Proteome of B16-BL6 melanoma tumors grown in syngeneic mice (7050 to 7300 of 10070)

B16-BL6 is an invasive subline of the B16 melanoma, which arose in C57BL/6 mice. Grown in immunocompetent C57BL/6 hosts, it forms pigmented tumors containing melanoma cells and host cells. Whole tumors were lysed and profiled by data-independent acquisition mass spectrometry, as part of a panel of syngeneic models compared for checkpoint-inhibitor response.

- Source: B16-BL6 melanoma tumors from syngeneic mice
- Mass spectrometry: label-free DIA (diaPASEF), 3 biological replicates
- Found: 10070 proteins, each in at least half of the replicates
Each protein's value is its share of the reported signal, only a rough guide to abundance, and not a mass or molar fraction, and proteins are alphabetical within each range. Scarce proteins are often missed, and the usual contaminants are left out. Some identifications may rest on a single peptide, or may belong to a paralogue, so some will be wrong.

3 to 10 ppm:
gene	accession	description
Abca1	P41233	Phospholipid-transporting ATPase ABCA1
Abca5	Q8K448	Cholesterol transporter ABCA5
Abcg2	Q7TMS5	Broad substrate specificity ATP-binding cassette transporter ABCG2
Abtb2	Q7TQI7	Ankyrin repeat and BTB/POZ domain-containing protein 2
Actr6	Q9D864	Actin-related protein 6
Adcy3	Q8VHH7	Adenylate cyclase type 3
Adcy5	P84309	Adenylate cyclase type 5
Afg1l	Q3V384	AFG1-like ATPase
Ahi1	Q8K3E5	Jouberin
Alox8	O35936	Polyunsaturated fatty acid lipoxygenase ALOX8
Als2cl	Q60I26	ALS2 C-terminal-like protein
Ambra1	A2AH22	Activating molecule in BECN1-regulated autophagy protein 1
Ankrd13c	Q3UX43	Ankyrin repeat domain-containing protein 13C
Ankrd39	Q9D2X0	Ankyrin repeat domain-containing protein 39
Ankrd54	Q91WK7	Ankyrin repeat domain-containing protein 54
Ap3b2	Q9JME5	AP-3 complex subunit beta-2
Apob	E9Q414	Apolipoprotein B-100
Apobec3	Q99J72	DNA dC->dU-editing enzyme APOBEC-3
Arhgef17	Q80U35	Rho guanine nucleotide exchange factor 17
Arhgef4	Q7TNR9	Rho guanine nucleotide exchange factor 4
Arpp19	P56212	cAMP-regulated phosphoprotein 19
Asb3	Q9WV72	Ankyrin repeat and SOCS box protein 3
Asb6	Q91ZU1	Ankyrin repeat and SOCS box protein 6
Atp1b1	P14094	Sodium/potassium-transporting ATPase subunit beta-1
Atr	Q9JKK8	Serine/threonine-protein kinase ATR
Atxn1l	P0C7T6	Ataxin-1-like
B4galt4	Q9JJ04	Beta-1,4-galactosyltransferase 4
B9d2	Q3UK10	B9 domain-containing protein 2
Banp	Q8VBU8	Protein BANP
Baz2b	A2AUY4	Bromodomain adjacent to zinc finger domain protein 2B
Bcl9l	Q67FY2	B-cell CLL/lymphoma 9-like protein
Bloc1s2	Q9CWG9	Biogenesis of lysosome-related organelles complex 1 subunit 2
Bnc1	O35914	Zinc finger protein basonuclin-1
Brip1	Q5SXJ3	Fanconi anemia group J protein homolog
C1s2	Q8CFG8	Complement C1s-1 subcomponent
Capn7	Q9R1S8	Calpain-7
Casc3	Q8K3W3	Protein CASC3
Caskin2	Q8VHK1	Caskin-2
Ccdc102a	Q3TMW1	Coiled-coil domain-containing protein 102A
Ccnb2	P30276	G2/mitotic-specific cyclin-B2
Ccnc	Q62447	Cyclin-C
Cdk19	Q8BWD8	Cyclin-dependent kinase 19
Cdk8	Q8R3L8	Cyclin-dependent kinase 8
Cdyl2	Q9D5D8	Chromodomain Y-like protein 2
Cfap410	Q8C6G1	Cilia- and flagella-associated protein 410
Chd2	E9PZM4	Chromodomain-helicase-DNA-binding protein 2
Cic	Q924A2	Protein capicua homolog
Clec3b	P43025	Tetranectin
Cnot8	Q9D8X5	CCR4-NOT transcription complex subunit 8
Coprs	Q9CQ13	Coordinator of PRMT5 and differentiation stimulator
Cox18	Q8VC74	Cytochrome c oxidase assembly protein COX18, mitochondrial
Crip1	P63254	Cysteine-rich protein 1
Csf1r	P09581	Macrophage colony-stimulating factor 1 receptor
Cyba	Q61462	Cytochrome b-245 light chain
Daam2	Q80U19	Disheveled-associated activator of morphogenesis 2
Dcaf6	Q9DC22	DDB1- and CUL4-associated factor 6
Dcp1b	Q3U564	mRNA-decapping enzyme 1B
Dcun1d2	Q8BZJ7	DCN1-like protein 2
Dennd1a	Q8K382	DENN domain-containing protein 1A
Dgkz	Q80UP3	Diacylglycerol kinase zeta
Dhx34	Q9DBV3	Probable ATP-dependent RNA helicase DHX34
Dph6	Q9CQ28	Diphthine--ammonia ligase
Dsg2	O55111	Desmoglein-2
Dus1l	Q8C2P3	tRNA-dihydrouridine(16/17) synthase [NAD(P)(+)]-like
Dusp4	Q8BFV3	Dual specificity protein phosphatase 4
Ears2	Q9CXJ1	Nondiscriminating glutamyl-tRNA synthetase EARS2, mitochondrial
Eif1ad	Q3THJ3	Probable RNA-binding protein EIF1AD
Emilin2	Q8K482	EMILIN-2
Eml3	Q8VC03	Echinoderm microtubule-associated protein-like 3
Epha2	Q03145	Ephrin type-A receptor 2
Esrra	O08580	Steroid hormone receptor ERR1
Eva1b	Q8K2Y3	Protein eva-1 homolog B
Fblim1	Q71FD7	Filamin-binding LIM protein 1
Fbn2	Q61555	Fibrillin-2
Fbxl2	Q8BH16	F-box/LRR-repeat protein 2
Fbxo21	Q8VDH1	F-box only protein 21
Fer	P70451	Tyrosine-protein kinase Fer
Fig4	Q91WF7	Polyphosphoinositide phosphatase
Flt1	P35969	Vascular endothelial growth factor receptor 1
Frmd3	Q8BHD4	FERM domain-containing protein 3
Gabpb1	Q00420	GA-binding protein subunit beta-1
Gemin6	Q9CX53	Gem-associated protein 6
Gna12	P27600	Guanine nucleotide-binding protein subunit alpha-12
Gpm6a	P35802	Neuronal membrane glycoprotein M6-a
Gpr37	Q9QY42	Prosaposin receptor GPR37
Gpx7	Q99LJ6	Glutathione peroxidase 7
Gramd1b	Q80TI0	Protein Aster-B
Gtpbp2	Q3UJK4	GTP-binding protein 2
H3-5	P02301	Histone H3.3C
Hmg20b	Q9Z104	SWI/SNF-related matrix-associated actin-dependent regulator of chromatin subfamily E member 1-related
Hook2	Q7TMK6	Protein Hook homolog 2
Hspb6	Q5EBG6	Heat shock protein beta-6
Htra1	Q9R118	Serine protease HTRA1
Hycc2	Q8C729	Hyccin 2
Ifi205a	Q8CGE8	Interferon-activable protein 205-A
Ikzf1	Q03267	DNA-binding protein Ikaros
Il6ra	P22272	Interleukin-6 receptor subunit alpha
Ing1	Q9QXV3	Inhibitor of growth protein 1
Ino80c	Q8BHA0	INO80 complex subunit C
Iqce	Q6PCQ0	IQ domain-containing protein E
Irak1	Q62406	Interleukin-1 receptor-associated kinase 1
Irak4	Q8R4K2	Interleukin-1 receptor-associated kinase 4
Kalrn	A2CG49	Kalirin
Kat14	Q8CID0	Cysteine-rich protein 2-binding protein
Kcnh5	Q920E3	Voltage-gated delayed rectifier potassium channel KCNH5
Kptn	Q8VCX6	KICSTOR complex protein kaptin
Krcc1	Q99JT5	Lysine-rich coiled-coil protein 1
Kremen1	Q99N43	Kremen protein 1
L3hypdh	Q9CXA2	Trans-L-3-hydroxyproline dehydratase
Lama5	Q61001	Laminin subunit alpha-5
Lrp6	O88572	Low-density lipoprotein receptor-related protein 6
Ltbp4	Q8K4G1	Latent-transforming growth factor beta-binding protein 4
Ly86	O88188	Lymphocyte antigen 86
Mafk	Q61827	Transcription factor MafK
Map2	P20357	Microtubule-associated protein 2
Marchf6	Q6ZQ89	E3 ubiquitin-protein ligase MARCHF6
Masp2	Q91WP0	Mannan-binding lectin serine protease 2
Mast3	Q3U214	Microtubule-associated serine/threonine-protein kinase 3
Med11	Q9D8C6	Mediator of RNA polymerase II transcription subunit 11
Med12	A2AGH6	Mediator of RNA polymerase II transcription subunit 12
Med8	Q9D7W5	Mediator of RNA polymerase II transcription subunit 8
Mef2b	O55087	Myocyte-specific enhancer factor 2B
Mid1ip1	Q9CQ20	Mid1-interacting protein 1
Mras	O08989	Ras-related protein M-Ras
Mrtfa	Q8K4J6	Myocardin-related transcription factor A
Mtmr1	Q9Z2C4	Phosphatidylinositol-3-phosphate phosphatase MTMR1
Mtmr4	Q91XS1	Phosphatidylinositol-3,5-bisphosphate 3-phosphatase MTMR4
Myct1	Q8R411	Myc target protein 1
Myo1d	Q5SYD0	Unconventional myosin-Id
Nanp	Q9CPT3	N-acylneuraminate-9-phosphatase
Nbea	Q9EPN1	Neurobeachin
Nckap1l	Q8K1X4	Nck-associated protein 1-like
Ndc80	Q9D0F1	Kinetochore protein NDC80 homolog
Nexn	Q7TPW1	Nexilin
Nol12	Q8BG17	Nucleolar protein 12
Nrde2	Q80XC6	Nuclear exosome regulator NRDE2
Nsl1	Q8K305	Kinetochore-associated protein NSL1 homolog
Nsun7	Q14AW5	Putative methyltransferase NSUN7
Nuf2	Q99P69	Kinetochore protein Nuf2
Nxt1	Q9QZV9	NTF2-related export protein 1
Oasl1	Q8VI94	2'-5'-oligoadenylate synthase-like protein 1
Orai1	Q8BWG9	Calcium release-activated calcium channel protein 1
Oscp1	Q8BHW2	Protein OSCP1
P01638	P01638	Ig kappa chain V-V region L6
P04945	P04945	Ig kappa chain V-VI region NQ2-6.1
Paip2b	Q91W45	Polyadenylate-binding protein-interacting protein 2B
Parp16	Q7TMM8	Protein mono-ADP-ribosyltransferase PARP16
Pcnp	Q6P8I4	PEST proteolytic signal-containing nuclear protein
Peg3	Q3URU2	Paternally-expressed gene 3 protein
Pgm2l1	Q8CAA7	Glucose 1,6-bisphosphate synthase
Phaf1	Q922R1	Phagosome assembly factor 1
Phf11	A6H5X4	PHD finger protein 11
Phf12	Q5SPL2	PHD finger protein 12
Phf20l1	Q8CCJ9	PHD finger protein 20-like protein 1
Pias1	O88907	E3 SUMO-protein ligase PIAS1
Pik3cb	Q8BTI9	Phosphatidylinositol 4,5-bisphosphate 3-kinase catalytic subunit beta isoform
Pik3cg	Q9JHG7	Phosphatidylinositol 4,5-bisphosphate 3-kinase catalytic subunit gamma isoform
Pla1a	Q8VI78	Phospholipase A1 member A
Pla2g6	P97819	85/88 kDa calcium-independent phospholipase A2
Plaur	P35456	Urokinase plasminogen activator surface receptor
Plekha1	Q8BUL6	Pleckstrin homology domain-containing family A member 1
Plxna2	P70207	Plexin-A2
Pnisr	A2AJT4	Arginine/serine-rich protein PNISR
Pomt2	Q8BGQ4	Protein O-mannosyl-transferase 2
Pot1	Q91WC1	Protection of telomeres protein 1
Ppp1r14b	Q62084	Protein phosphatase 1 regulatory subunit 14B
Ppp1r35	Q9D8C8	Protein phosphatase 1 regulatory subunit 35
Prnp	P04925	Major prion protein
Proser1	Q5PRE5	Proline and serine-rich protein 1
Prpf18	Q8BM39	Pre-mRNA-splicing factor 18
Prxl2b	Q9DB60	Prostamide/prostaglandin F synthase
Psmc3ip	O35047	Homologous-pairing protein 2 homolog
Ptk7	Q8BKG3	Inactive tyrosine-protein kinase 7
Ptpre	P49446	Receptor-type tyrosine-protein phosphatase epsilon
Pxmp4	Q9JJW0	Peroxisomal membrane protein 4
Pyroxd1	Q3TMV7	Pyridine nucleotide-disulfide oxidoreductase domain-containing protein 1
Q8R092	Q8R092	Protein C1orf43 homolog
Q91WE4	Q91WE4	UPF0729 protein C18orf32 homolog
Q9D9H8	Q9D9H8	Mitochondrial protein C2orf69 homolog
Rab11fip5	Q8R361	Rab11 family-interacting protein 5
Rab20	P35295	Ras-related protein Rab-20
Rab3il1	Q8VDV3	Guanine nucleotide exchange factor for Rab-3A
Rabepk	Q8VCH5	Rab9 effector protein with kelch motifs
Rcor3	Q6PGA0	REST corepressor 3
Rere	Q80TZ9	Arginine-glutamic acid dipeptide repeats protein
Rgl2	Q61193	Ral guanine nucleotide dissociation stimulator-like 2
Rin2	Q9D684	Ras and Rab interactor 2
Rmdn2	Q8BSE0	Regulator of microtubule dynamics protein 2
Rnaseh2c	Q9CQ18	Ribonuclease H2 subunit C
Rnf25	Q9QZR0	E3 ubiquitin-protein ligase RNF25
Rpusd3	Q14AI6	Mitochondrial mRNA pseudouridine synthase Rpusd3
Rrn3	B2RS91	RNA polymerase I-specific transcription initiation factor RRN3
Rxrb	P28704	Retinoic acid receptor RXR-beta
Sema3a	O08665	Semaphorin-3A
Sfxn4	Q925N1	Sideroflexin-4
Sh3rf3	Q8C120	E3 ubiquitin-protein ligase SH3RF3
Shkbp1	Q6P7W2	SH3KBP1-binding protein 1
Sipa1l1	Q8C0T5	Signal-induced proliferation-associated 1-like protein 1
Sirt3	Q8R104	NAD-dependent protein deacetylase sirtuin-3
Slc25a26	Q5U680	Mitochondrial S-adenosylmethionine carrier protein
Slc25a33	Q3TZX3	Solute carrier family 25 member 33
Slc2a4	P14142	Solute carrier family 2, facilitated glucose transporter member 4
Slc66a3	Q8C6U2	Solute carrier family 66 member 3
Smim14	Q91VT8	Small integral membrane protein 14
Sned1	Q70E20	Sushi, nidogen and EGF-like domain-containing protein 1
Snrk	Q8VDU5	SNF-related serine/threonine-protein kinase
Snx11	Q91WL6	Sorting nexin-11
Snx19	Q6P4T1	Sorting nexin-19
Spidr	Q8BGX7	DNA repair-scaffolding protein
Steap2	Q8BWB6	Metalloreductase STEAP2
Stk16	O88697	Serine/threonine-protein kinase 16
Stx11	Q9D3G5	Syntaxin-11
Taf8	Q9EQH4	Transcription initiation factor TFIID subunit 8
Tanc2	A2A690	Protein TANC2
Tbx3	P70324	T-box transcription factor TBX3
Tcp11l1	Q8BTG3	T-complex protein 11-like protein 1
Tctn1	Q8BZ64	Tectonic-1
Tdg	P56581	G/T mismatch-specific thymine DNA glycosylase
Tex101	Q9JMI7	Testis-expressed protein 101
Tfb2m	Q3TL26	Dimethyladenosine transferase 2, mitochondrial
Thnsl1	Q8BH55	Threonine synthase-like 1
Tmed8	Q3UHI4	Protein TMED8
Tmem119	Q8R138	Transmembrane protein 119
Tmem220	Q8BP07	Transmembrane protein 220
Tmem40	Q4FJU9	Transmembrane protein 40
Tmtc4	Q8BG19	Protein O-mannosyl-transferase TMTC4
Tnrc6b	Q8BKI2	Trinucleotide repeat-containing gene 6B protein
Topors	Q80Z37	E3 ubiquitin-protein ligase Topors
Trdmt1	O55055	tRNA (cytosine(38)-C(5))-methyltransferase
Treml1	Q8K558	Trem-like transcript 1 protein
Trim65	Q8BFW4	E3 ubiquitin-protein ligase TRIM65
Trmt10a	Q8C1Z8	tRNA methyltransferase 10 homolog A
Tusc3	Q8BTV1	Dolichyl-diphosphooligosaccharide--protein glycosyltransferase subunit TUSC3
Txlnb	Q8VBT1	Beta-taxilin
Ubap1	Q8BH48	Ubiquitin-associated protein 1
Ube2l6	Q9QZU9	Ubiquitin/ISG15-conjugating enzyme E2 L6
Ubn2	Q80WC1	Ubinuclein-2
Ubtd1	Q91WB7	Ubiquitin domain-containing protein 1
Ugt1a6	Q64435	UDP-glucuronosyltransferase 1A6
Urah	Q9CRB3	5-hydroxyisourate hydrolase
Vcan	Q62059	Versican core protein
Vcpkmt	Q8C436	Protein N-lysine methyltransferase METTL21D
Vill	Q91YD6	Villin-like protein
Vps13b	Q80TY5	Intermembrane lipid transfer protein VPS13B
Vwf	Q8CIZ8	von Willebrand factor
Wdr24	Q8CFJ9	GATOR2 complex protein WDR24
Yap1	P46938	Transcriptional coactivator YAP1
Zdhhc7	Q91WU6	Palmitoyltransferase ZDHHC7
Zmat3	O54836	Zinc finger matrin-type protein 3
Znf768	Q8R0T2	Zinc finger protein 768
Znhit6	Q3UFB2	Box C/D snoRNA protein 1